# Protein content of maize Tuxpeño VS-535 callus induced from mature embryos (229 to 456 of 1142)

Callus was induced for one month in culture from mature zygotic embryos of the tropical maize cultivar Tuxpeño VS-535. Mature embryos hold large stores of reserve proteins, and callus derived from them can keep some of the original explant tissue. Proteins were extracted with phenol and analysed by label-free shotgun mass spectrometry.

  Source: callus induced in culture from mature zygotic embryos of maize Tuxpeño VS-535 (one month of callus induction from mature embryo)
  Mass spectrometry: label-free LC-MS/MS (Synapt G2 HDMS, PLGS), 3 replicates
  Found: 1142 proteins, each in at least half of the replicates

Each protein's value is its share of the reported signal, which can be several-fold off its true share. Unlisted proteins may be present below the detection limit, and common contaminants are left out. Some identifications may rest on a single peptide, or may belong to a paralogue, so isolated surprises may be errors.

| rank | gene or accession | protein id | protein | amount (%) | found in |
| --- | --- | --- | --- | --- | --- |
| 229 | ZEAMMB73_Zm00001d012420 | A0A1D6G8N5 | Heat shock 70 kDa protein | 0.087 | 3/3 |
| 230 | Q9M7E2 | Q9M7E2 | Elongation factor 1-alpha | 0.086 | 3/3 |
| 231 | LOC542438 | B8A377 | Cysteine synthase | 0.086 | 3/3 |
| 232 | P80608 | P80608 | Cysteine synthase | 0.085 | 3/3 |
| 233 | Q08062 | Q08062 | Malate dehydrogenase, cytoplasmic | 0.084 | 3/3 |
| 234 | MDHC_0 | A0A317YK77 | Malate dehydrogenase | 0.084 | 3/3 |
| 235 | LOC100276695 | A0A1D6N932 | Osmotin-like protein OSM34 | 0.083 | 3/3 |
| 236 | PGMC2_0 | A0A3L6E132 | Phosphoglucomutase_ cytoplasmic 2 | 0.083 | 3/3 |
| 237 | APX1_7 | A0A317YFV6 | L-ascorbate peroxidase 1_ cytosolic | 0.083 | 3/3 |
| 238 | ZEAMMB73_Zm00001d034771 | A0A1D6LAW3 | Elongation factor 2 | 0.082 | 3/3 |
| 239 | Zm00014a_037411 | A0A317Y5U6 | Cysteine synthase | 0.082 | 3/3 |
| 240 | HSP70 | P11143 | Heat shock 70 kDa protein | 0.08 | 3/3 |
| 241 | SAHH | A0A3L6F3K9 | Adenosylhomocysteinase | 0.08 | 3/3 |
| 242 | B6T440 | B6T440 | Adenosylhomocysteinase | 0.08 | 3/3 |
| 243 | LOC100282150 | C0PHR4 | Adenosylhomocysteinase | 0.08 | 3/3 |
| 244 | PRR3 | A0A3L6FEH2 | Pathogenesis-related protein | 0.08 | 3/3 |
| 245 | LOC100191846 | B4FAD9 | UTP--glucose-1-phosphate uridylyltransferase | 0.08 | 3/3 |
| 246 | ZEAMMB73_Zm00001d045042 | A0A1D6NT59 | Sucrose synthase | 0.079 | 3/3 |
| 247 | PSAT1 | A0A317YJB5 | Phosphoserine aminotransferase | 0.078 | 3/3 |
| 248 | ZEAMMB73_Zm00001d004087 | A0A1D6EDC9 | Actin-7 | 0.078 | 3/3 |
| 249 | B4FPR8 | B4FPR8 | Elongation factor 2 | 0.077 | 3/3 |
| 250 | LOC100284817 | B4FRI1 | Phosphoserine aminotransferase | 0.077 | 3/3 |
| 251 | B4FUE7 | B4FUE7 | S-adenosylmethionine synthase | 0.077 | 3/3 |
| 252 | SH-1 | P04712 | Sucrose synthase 1 | 0.076 | 3/3 |
| 253 | ZEAMMB73_Zm00001d021421 | A0A1D6IAS8 | UTP--glucose-1-phosphate uridylyltransferase | 0.076 | 3/3 |
| 254 | Maz89 | P93634 | Actin | 0.076 | 3/3 |
| 255 | Zm00014a_011218 | A0A3L6DB95 | Sucrose synthase | 0.076 | 3/3 |
| 256 | Maz56 | P93639 | Actin | 0.076 | 3/3 |
| 257 | Maz63 | P93638 | Actin | 0.076 | 3/3 |
| 258 | ZEAMMB73_Zm00001d031136 | A0A1D6KGP0 | Cysteine synthase2 | 0.075 | 3/3 |
| 259 | Maz83 | P93636 | Actin | 0.075 | 3/3 |
| 260 | B4FV86 | B4FV86 | Actin-1 | 0.075 | 3/3 |
| 261 | B6TXR8 | B6TXR8 | Phosphoserine aminotransferase | 0.075 | 3/3 |
| 262 | LOC100273311 | B4FUH2 | Aspartate aminotransferase | 0.074 | 3/3 |
| 263 | LOC100281811 | B6SZ83 | Actin-7 | 0.074 | 3/3 |
| 264 | ACT7_8 | A0A3L6FJU1 | Actin-7 | 0.074 | 3/3 |
| 265 | ZEAMMB73_Zm00001d034773 | A0A1D6LB93 | Elongation factor 2 | 0.074 | 3/3 |
| 266 | LOC100272911 | K7VJF3 | Heat shock 70 kDa protein 5 | 0.074 | 3/3 |
| 267 | PGDH1_2 | A0A3L6GEL4 | D-3-phosphoglycerate dehydrogenase | 0.072 | 3/3 |
| 268 | LOC100280735 | C0PLN9 | D-3-phosphoglycerate dehydrogenase | 0.072 | 3/3 |
| 269 | LOC100191900 | B4FAK9 | Glyceraldehyde-3-phosphate dehydrogenase | 0.072 | 3/3 |
| 270 | B6U1D7 | B6U1D7 | Sucrose synthase | 0.071 | 3/3 |
| 271 | LOC100191463 | B6T4R3 | UTP--glucose-1-phosphate uridylyltransferase | 0.071 | 3/3 |
| 272 | B6SL40 | B6SL40 | D-3-phosphoglycerate dehydrogenase | 0.071 | 3/3 |
| 273 | ALA2_3 | A0A317YIT9 | Alanine aminotransferase 2 | 0.071 | 3/3 |
| 274 | LOC100193705 | A0A1D6KCZ2 | Alanine aminotransferase 2 mitochondrial | 0.07 | 3/3 |
| 275 | ZEAMMB73_Zm00001d053798 | A0A1D6QSB0 | Glyceraldehyde-3-phosphate dehydrogenase | 0.07 | 3/3 |
| 276 | ZEAMMB73_Zm00001d030685 | A0A1D6KDY5 | L-ascorbate peroxidase 2 cytosolic | 0.07 | 3/3 |
| 277 | LOC100282981 | A0A1D6H1J8 | Glyceraldehyde-3-phosphate dehydrogenase | 0.07 | 3/3 |
| 278 | ZEAMMB73_Zm00001d015383 | A0A1D6H1J5 | Glyceraldehyde-3-phosphate dehydrogenase | 0.07 | 3/3 |
| 279 | B8A293 | B8A293 | Glyceraldehyde-3-phosphate dehydrogenase | 0.069 | 3/3 |
| 280 | LOC100282849 | A0A1D6GRB4 | Alanine aminotransferase5 | 0.069 | 3/3 |
| 281 | Maz95 | P93633 | Actin | 0.069 | 3/3 |
| 282 | ZEAMMB73_Zm00001d054096 | A0A1D6QVA2 | L-ascorbate peroxidase 2 cytosolic | 0.069 | 3/3 |
| 283 | ZEAMMB73_Zm00001d008414 | A0A1D6FCM2 | L-ascorbate peroxidase 2 cytosolic | 0.068 | 3/3 |
| 284 | APX1_8 | A0A317YAU5 | L-ascorbate peroxidase 1_ cytosolic | 0.068 | 3/3 |
| 285 | ZEAMMB73_Zm00001d006056 | A0A1D6ESJ9 | L-ascorbate peroxidase 2 cytosolic | 0.068 | 3/3 |
| 286 | PGMC1 | A0A3L6EKW9 | Phosphoglucomutase_ cytoplasmic 1 | 0.068 | 3/3 |
| 287 | ZEAMMB73_Zm00001d020786 | A0A1D6I684 | L-ascorbate peroxidase 2 cytosolic | 0.068 | 3/3 |
| 288 | B4FRL9 | B4FRL9 | Uncharacterized protein | 0.068 | 3/3 |
| 289 | RP-P0_1 | A0A3L6E9M0 | 60S acidic ribosomal protein P0 | 0.068 | 3/3 |
| 290 | ZEAMMB73_Zm00001d047799 | A0A1D6PDJ3 | Heat shock 70 kDa protein 5 | 0.068 | 3/3 |
| 291 | B7ZZX9 | B7ZZX9 | Lipoxygenase | 0.068 | 3/3 |
| 292 | Zm00014a_021056 | A0A3L6E4W9 | PEROXIDASE_4 domain-containing protein | 0.068 | 3/3 |
| 293 | APX1_0 | A0A3L6ENY6 | L-ascorbate peroxidase 1_ cytosolic | 0.068 | 3/3 |
| 294 | BIPE2 | P24067 | Luminal-binding protein 2 | 0.068 | 3/3 |
| 295 | C4J316 | C4J316 | D-3-phosphoglycerate dehydrogenase | 0.067 | 3/3 |
| 296 | ZEAMMB73_Zm00001d006309 | A0A1D6EUP8 | UTP--glucose-1-phosphate uridylyltransferase | 0.067 | 3/3 |
| 297 | LOX | Q9LKL4 | Lipoxygenase | 0.066 | 3/3 |
| 298 | LOX1.1_0 | A0A3L6FBM0 | Lipoxygenase | 0.066 | 3/3 |
| 299 | ZEAMMB73_Zm00001d054043 | B4FWJ8 | Binding protein homolog2 | 0.066 | 3/3 |
| 300 | BIPE3 | O24581 | Luminal-binding protein 3 | 0.066 | 3/3 |
| 301 | LOC100282267 | B4FPG2 | Actin-1 | 0.066 | 3/3 |
| 302 | ACT1_5 | A0A3L6DU51 | Actin-1 | 0.066 | 3/3 |
| 303 | B6T5K6 | B6T5K6 | Actin-1 | 0.066 | 3/3 |
| 304 | ZEAMMB73_Zm00001d042541 | A0A1D6N531 | Lipoxygenase | 0.066 | 3/3 |
| 305 | alt | O82443 | Alanine aminotransferase | 0.066 | 3/3 |
| 306 | B4FY90 | B4FY90 | Triosephosphate isomerase, cytosolic | 0.065 | 3/3 |
| 307 | RP-P0_0 | A0A3L6EYT2 | 60S acidic ribosomal protein P0 | 0.064 | 3/3 |
| 308 | UGPA_1 | A0A3L6E585 | UTP--glucose-1-phosphate uridylyltransferase | 0.064 | 3/3 |
| 309 | ZEAMMB73_Zm00001d035201 | B4FNM4 | 60S acidic ribosomal protein P0 | 0.064 | 3/3 |
| 310 | B7ZX06 | B7ZX06 | 60S acidic ribosomal protein P0 | 0.063 | 3/3 |
| 311 | ZEAMMB73_Zm00001d019635 | A0A1D6HZE0 | Actin-7 | 0.063 | 3/3 |
| 312 | ZEAMMB73_Zm00001d003298 | A0A1D6E8G3 | Actin-7 | 0.062 | 3/3 |
| 313 | RP-P0 | O24573 | Large ribosomal subunit protein uL10 | 0.062 | 3/3 |
| 314 | ACT7_5 | A0A3L6ETF5 | Actin-7 | 0.062 | 3/3 |
| 315 | ZEAMMB73_Zm00001d016605 | A0A1Q1A3L9 | Actin-7 | 0.062 | 3/3 |
| 316 | ZEAMMB73_Zm00001d016508 | A0A1D6H8D7 | Actin-7 | 0.062 | 3/3 |
| 317 | ZEAMMB73_Zm00001d020342 | A0A1D6I3L1 | Elongation factor 2 | 0.061 | 3/3 |
| 318 | SPBC29A10.10c_3 | A0A3L6DXC0 | Histone H4 | 0.061 | 3/3 |
| 319 | GAPCP2 | A0A3L6F7T3 | Glyceraldehyde-3-phosphate dehydrogenase GAPCP2_ chloroplastic | 0.061 | 3/3 |
| 320 | B6SVV9 | B6SVV9 | ATP synthase subunit beta | 0.06 | 3/3 |
| 321 | ATPB_2 | A0A3L6DNQ9 | ATP synthase subunit beta | 0.06 | 3/3 |
| 322 | ZEAMMB73_Zm00001d009488 | A0A1D6FJP5 | ATP synthase subunit beta | 0.059 | 3/3 |
| 323 | ZEAMMB73_Zm00001d013428 | A0A1D6GJ73 | Phosphoglucomutase2 | 0.059 | 3/3 |
| 324 | LIP | P49081 | Malate synthase, glyoxysomal | 0.058 | 3/3 |
| 325 | BIPE2_0 | A0A3L6ELZ4 | Luminal-binding protein 2 | 0.058 | 3/3 |
| 326 | ZEAMMB73_Zm00001d014993 | A0A1D6GYM2 | Luminal-binding protein 2 | 0.058 | 3/3 |
| 327 | gln1-3 | B4G1P1 | Glutamine synthetase | 0.058 | 3/3 |
| 328 | B4FAE5 | B4FAE5 | phosphoglucomutase (alpha-D-glucose-1,6-bisphosphate-dependent) | 0.057 | 3/3 |
| 329 | B6U297 | B6U297 | Lipoxygenase | 0.057 | 3/3 |
| 330 | P93804 | P93804 | Phosphoglucomutase, cytoplasmic 1 | 0.057 | 3/3 |
| 331 | ZEAMMB73_Zm00001d043834 | A0A1D6NFC0 | ATP synthase subunit beta | 0.057 | 3/3 |
| 332 | GLN4 | P38561 | Glutamine synthetase root isozyme 3 | 0.057 | 3/3 |
| 333 | LOC100381658 | C0HHU2 | 23-bisphosphoglycerate-independent phosphoglycerate mutase 1 | 0.057 | 2/3 |
| 334 | B6TVW2 | B6TVW2 | Germin-like protein | 0.057 | 3/3 |
| 335 | LOC100273345 | B4FUT3 | Germin-like protein | 0.057 | 3/3 |
| 336 | ZEAMMB73_Zm00001d043086 | A0A1D6N8I8 | 23-bisphosphoglycerate-independent phosphoglycerate mutase 1 | 0.057 | 2/3 |
| 337 | LIP_3 | A0A3L6FQZ6 | Malate synthase | 0.057 | 3/3 |
| 338 | ZEAMMB73_Zm00001d018965 | A0A1D6HTN8 | Xylanase inhibitor protein 1 | 0.056 | 3/3 |
| 339 | ZEAMMB73_Zm00001d043382 | A0A1D6NB04 | Aspartate aminotransferase | 0.056 | 3/3 |
| 340 | ZEAMMB73_Zm00001d038867 | A0A1D6MBH1 | Uncharacterized protein | 0.056 | 3/3 |
| 341 | Q43261 | Q43261 | Histone H2B.3 | 0.056 | 3/3 |
| 342 | H2B3 | A0A3L6G2I9 | Histone H2B | 0.056 | 3/3 |
| 343 | LOC100274242 | B4FZQ6 | Histone H2B | 0.056 | 3/3 |
| 344 | B6T0W1 | B6T0W1 | Histone H2B | 0.056 | 3/3 |
| 345 | ZEAMMB73_Zm00001d048491 | A0A1D6PKZ8 | Histone H2B | 0.056 | 3/3 |
| 346 | H2B1_3 | A0A3L6DAD6 | Histone H2B | 0.056 | 3/3 |
| 347 | P54348 | P54348 | Histone H2B.5 | 0.056 | 3/3 |
| 348 | P30755 | P30755 | Histone H2B.1 | 0.056 | 3/3 |
| 349 | LOC100501614 | C4J4M8 | Histone H2B | 0.056 | 3/3 |
| 350 | H2B2_1 | A0A3L6DV47 | Histone H2B | 0.056 | 3/3 |
| 351 | B6TJ90 | B6TJ90 | Multifunctional fusion protein | 0.055 | 3/3 |
| 352 | H4 | Q41811 | Histone H4.3 | 0.055 | 3/3 |
| 353 | B6T0P4 | B6T0P4 | Histone H4 | 0.055 | 3/3 |
| 354 | B6SYV9 | B6SYV9 | Histone H4 | 0.055 | 3/3 |
| 355 | B6TFY8 | B6TFY8 | Histone H4 | 0.055 | 3/3 |
| 356 | B6T2G0 | B6T2G0 | Histone H4 | 0.055 | 3/3 |
| 357 | ZEAMMB73_Zm00001d022383 | A0A1D6ILX2 | L-ascorbate peroxidase 2 cytosolic | 0.054 | 3/3 |
| 358 | B6TIH3 | B6TIH3 | Histone H4 | 0.054 | 3/3 |
| 359 | Os12g0623900 | A0A317Y694 | 5-methyltetrahydropteroyltriglutamate--homocysteine methyltransferase 1 | 0.054 | 3/3 |
| 360 | P30792 | P30792 | 2,3-bisphosphoglycerate-independent phosphoglycerate mutase | 0.054 | 3/3 |
| 361 | LOC100286153 | B6UF55 | 5-methyltetrahydropteroyltriglutamate--homocysteine methyltransferase | 0.054 | 3/3 |
| 362 | LOC542578 | B8A306 | 2_3-bisphosphoglycerate-independent phosphoglycerate mutase | 0.054 | 3/3 |
| 363 | Q8W531 | Q8W531 | S-adenosylmethionine synthase | 0.054 | 3/3 |
| 364 | ZEAMMB73_Zm00001d012518 | A0A1D6G992 | 2_3-bisphosphoglycerate-independent phosphoglycerate mutase | 0.054 | 3/3 |
| 365 | MED37E_1 | A0A317YG34 | Putative mediator of RNA polymerase II transcription subunit 37e | 0.054 | 3/3 |
| 366 | B6TGG2 | B6TGG2 | 2_3-bisphosphoglycerate-independent phosphoglycerate mutase | 0.054 | 3/3 |
| 367 | PHI1 | P49105 | Glucose-6-phosphate isomerase, cytosolic | 0.053 | 3/3 |
| 368 | Os08g0231400_0 | A0A3L6FTZ5 | Germin-like protein | 0.053 | 3/3 |
| 369 | MED37E_0 | A0A3L6FMN3 | Putative mediator of RNA polymerase II transcription subunit 37e | 0.053 | 3/3 |
| 370 | UGPA_0 | A0A3L6G418 | UTP--glucose-1-phosphate uridylyltransferase | 0.053 | 3/3 |
| 371 | ZEAMMB73_Zm00001d048176 | A0A1D6PIB7 | Vicilin-like seed storage protein | 0.053 | 3/3 |
| 372 | LOC103639475 | K7W272 | Vicilin-like seed storage protein | 0.053 | 3/3 |
| 373 | ADH2 | A0A3L6F9B8 | Alcohol dehydrogenase 2 | 0.053 | 3/3 |
| 374 | ZEAMMB73_Zm00001d049059 | B6SUD1 | Alcohol dehydrogenase 2 | 0.053 | 3/3 |
| 375 | APX1_6 | A0A3L6EST0 | L-ascorbate peroxidase 1_ cytosolic | 0.052 | 3/3 |
| 376 | B6TBZ8 | B6TBZ8 | Alanine aminotransferase 2 | 0.052 | 3/3 |
| 377 | LOC100382806 | K7V044 | GTP-binding nuclear protein | 0.051 | 3/3 |
| 378 | RAN2_3 | A0A3L6DP88 | GTP-binding nuclear protein | 0.051 | 3/3 |
| 379 | BIPE3_1 | A0A3L6F420 | Luminal-binding protein 3 | 0.051 | 3/3 |
| 380 | PMGI_7 | A0A3L6FFF6 | 2_3-bisphosphoglycerate-independent phosphoglycerate mutase | 0.051 | 2/3 |
| 381 | ZEAMMB73_Zm00001d033746 | A0A1D6L1Y9 | Phosphoglucomutase1 | 0.051 | 3/3 |
| 382 | PMGI_4 | A0A3L6DPC2 | 2_3-bisphosphoglycerate-independent phosphoglycerate mutase | 0.051 | 3/3 |
| 383 | C0PHV6 | C0PHV6 | phosphoglucomutase (alpha-D-glucose-1,6-bisphosphate-dependent) | 0.051 | 3/3 |
| 384 | P93805 | P93805 | Phosphoglucomutase, cytoplasmic 2 | 0.051 | 3/3 |
| 385 | At2g18540 | A0A3L6DGJ0 | Vicilin-like seed storage protein | 0.051 | 3/3 |
| 386 | B6TBX3 | B6TBX3 | GTP-binding nuclear protein | 0.051 | 3/3 |
| 387 | PGMC2_3 | A0A317Y4Q7 | Phosphoglucomutase_ cytoplasmic 2 | 0.051 | 3/3 |
| 388 | B6T275 | B6T275 | Histone H4 | 0.05 | 3/3 |
| 389 | B6T0G9 | B6T0G9 | Histone H4 | 0.05 | 3/3 |
| 390 | B6TGA3 | B6TGA3 | Histone H4 | 0.05 | 3/3 |
| 391 | MED37C_1 | A0A317Y6H2 | Putative mediator of RNA polymerase II transcription subunit 37c | 0.05 | 3/3 |
| 392 | ZEAMMB73_Zm00001d044054 | A0A1D6NHH6 | GTP-binding nuclear protein | 0.05 | 3/3 |
| 393 | ZEAMMB73_Zm00001d021788 | A0A1D6IFM0 | Elongation factor 1-alpha | 0.05 | 3/3 |
| 394 | LOC100193260 | B4G1P4 | GTP-binding nuclear protein | 0.05 | 3/3 |
| 395 | RPL12A | A0A3L6EQT9 | 60S ribosomal protein L12-1 | 0.05 | 3/3 |
| 396 | ZEAMMB73_Zm00001d014258 | A0A1D6GRA6 | Alanine aminotransferase5 | 0.05 | 3/3 |
| 397 | LOC541714 | B8A1R8 | 5-methyltetrahydropteroyltriglutamate--homocysteine methyltransferase 1 | 0.05 | 3/3 |
| 398 | ZEAMMB73_Zm00001d013644 | A0A1D6GL75 | 5-methyltetrahydropteroyltriglutamate--homocysteine methyltransferase 1 | 0.05 | 3/3 |
| 399 | B4FHJ9 | B4FHJ9 | Elongation factor 1-alpha | 0.05 | 3/3 |
| 400 | LOC103635381 | A0A1D6K433 | Peroxidase | 0.05 | 3/3 |
| 401 | ZEAMMB73_Zm00001d017958 | A0A1D6HJJ8 | Glutamine synthetase | 0.05 | 3/3 |
| 402 | RPL12_4 | A0A3L6F2P9 | 60S ribosomal protein L12 | 0.05 | 3/3 |
| 403 | B6T5U3 | B6T5U3 | Histone H4 | 0.049 | 3/3 |
| 404 | LOC100216970 | B4FN19 | 60S ribosomal protein L12-3 | 0.049 | 3/3 |
| 405 | ZEAMMB73_Zm00001d012100 | A0A1D6G6H4 | Actin-7 | 0.049 | 3/3 |
| 406 | PR1_10 | A0A317YDI2 | Pathogenesis-related protein 1 | 0.049 | 3/3 |
| 407 | ZEAMMB73_Zm00001d025059 | A0A1D6J4J1 | Germin-like protein | 0.049 | 3/3 |
| 408 | ALA2_2 | A0A3L6EGC6 | Alanine aminotransferase 2 | 0.049 | 3/3 |
| 409 | RPL12_5 | A0A3L6FYG1 | 60S ribosomal protein L12 | 0.049 | 3/3 |
| 410 | H4_13 | A0A3L6FB98 | Histone H4 | 0.049 | 3/3 |
| 411 | ZEAMMB73_Zm00001d037882 | A0A1D6M1J8 | Elongation factor 1-alpha 2 | 0.049 | 3/3 |
| 412 | RPL12_6 | A0A3L6G2H7 | 60S ribosomal protein L12 | 0.049 | 3/3 |
| 413 | Os08g0231400_1 | A0A3L6G5N6 | Germin-like protein | 0.048 | 3/3 |
| 414 | LOC100283053 | C0PEP2 | 1-aminocyclopropane-1-carboxylate oxidase 1 | 0.048 | 3/3 |
| 415 | ADK2_2 | A0A3L6EHU9 | Adenosine kinase 2 | 0.048 | 3/3 |
| 416 | ZEAMMB73_Zm00001d017271 | B4FFH8 | Adenosine kinase 2 | 0.048 | 3/3 |
| 417 | Q9XGC6 | Q9XGC6 | Adenosine kinase | 0.048 | 3/3 |
| 418 | PER2_20 | A0A317YHM2 | Peroxidase | 0.048 | 3/3 |
| 419 | Q7SIC9 | Q7SIC9 | Transketolase, chloroplastic | 0.047 | 3/3 |
| 420 | ZEAMMB73_Zm00001d016708 | A0A1D6H9Z1 | Beta-fructofuranosidase_ cell wall isozyme | 0.047 | 3/3 |
| 421 | ZEAMMB73_Zm00001d045451 | A0A1D6NVZ7 | Transketolase 1 | 0.047 | 3/3 |
| 422 | ATPB | P19023 | ATP synthase subunit beta, mitochondrial | 0.047 | 3/3 |
| 423 | ZEAMMB73_Zm00001d038929 | C0HF32 | ATP synthase subunit beta | 0.047 | 3/3 |
| 424 | ATPB_4 | A0A3L6EC26 | ATP synthase subunit beta | 0.046 | 3/3 |
| 425 | P49174 | P49174 | Beta-fructofuranosidase, cell wall isozyme | 0.046 | 3/3 |
| 426 | LOC100279513 | B7ZYI1 | Transket_pyr domain-containing protein | 0.046 | 3/3 |
| 427 | ZEAMMB73_Zm00001d030216 | A0A1D6KAX1 | Triosephosphate isomerase cytosolic | 0.046 | 3/3 |
| 428 | B6SGT3 | B6SGT3 | Xylanase inhibitor protein 1 | 0.046 | 3/3 |
| 429 | B4G177 | B4G177 | Transket_pyr domain-containing protein | 0.046 | 3/3 |
| 430 | UGD5_1 | A0A3L6EK18 | UDP-glucose 6-dehydrogenase 5 | 0.046 | 3/3 |
| 431 | LOC103635393 | A0A1D6K434 | Peroxidase | 0.046 | 3/3 |
| 432 | ZEAMMB73_Zm00001d036664 | A0A1D6LQ82 | Putative phosphoglucomutase cytoplasmic 1 | 0.046 | 3/3 |
| 433 | B6TDD0 | B6TDD0 | Polygalacturonase inhibitor 1 | 0.046 | 3/3 |
| 434 | ZEAMMB73_Zm00001d006623 | A0A1D6EZ64 | Polygalacturonase inhibitor 1 | 0.045 | 3/3 |
| 435 | LOC542734 | A0A1D6L6U6 | Glutathione transferase5 | 0.045 | 3/3 |
| 436 | C0PGG0 | C0PGG0 | LRRNT_2 domain-containing protein | 0.045 | 3/3 |
| 437 | ZEAMMB73_Zm00001d036666 | A0A1D6LQ83 | Putative phosphoglucomutase cytoplasmic 1 | 0.045 | 3/3 |
| 438 | FOR1_3 | A0A3L6FS96 | Polygalacturonase inhibitor 1 | 0.045 | 3/3 |
| 439 | PGMC2_1 | A0A3L6EC17 | Phosphoglucomutase_ cytoplasmic 2 | 0.044 | 3/3 |
| 440 | PGMC2_2 | A0A3L6E986 | Phosphoglucomutase_ cytoplasmic 2 | 0.044 | 3/3 |
| 441 | B6TBY8 | B6TBY8 | UDP-glucose 6-dehydrogenase | 0.044 | 3/3 |
| 442 | sh1 | D2IQA1 | Sucrose synthase | 0.044 | 3/3 |
| 443 | LOC100282847 | B7ZYX8 | UDP-glucose 6-dehydrogenase | 0.044 | 3/3 |
| 444 | UGD5_0 | A0A317Y968 | UDP-glucose 6-dehydrogenase | 0.044 | 3/3 |
| 445 | LOC100279549 | B6T9P0 | UDP-glucose 6-dehydrogenase | 0.044 | 3/3 |
| 446 | LOC541699 | A0A1D6N1Z8 | 6-phosphogluconate dehydrogenase_ decarboxylating | 0.044 | 3/3 |
| 447 | G6PGH1_0 | A0A3L6FIG8 | 6-phosphogluconate dehydrogenase_ decarboxylating | 0.044 | 3/3 |
| 448 | pdh1 | O81237 | 6-phosphogluconate dehydrogenase_ decarboxylating | 0.044 | 3/3 |
| 449 | PAL1_0 | A0A3L6F5U1 | Phenylalanine ammonia-lyase | 0.044 | 3/3 |
| 450 | TKTC_1 | A0A3L6DGL9 | Transketolase_ chloroplastic | 0.044 | 3/3 |
| 451 | ZEAMMB73_Zm00001d040375 | A0A1D6MQG5 | Triosephosphate isomerase cytosolic | 0.044 | 3/3 |
| 452 | INVA | A0A3L6EFD5 | Beta-fructofuranosidase_ cell wall isozyme | 0.044 | 3/3 |
| 453 | UPTG_0 | A0A317YCM1 | Alpha-1_4-glucan-protein synthase | 0.044 | 3/3 |
| 454 | UPTG | P80607 | Probable UDP-arabinopyranose mutase 1 | 0.044 | 3/3 |
| 455 | ZEAMMB73_Zm00001d037877 | A0A1D6M1J1 | Elongation factor 1-alpha | 0.044 | 3/3 |
| 456 | B4G1E1 | B4G1E1 | Actin-1 | 0.044 | 3/3 |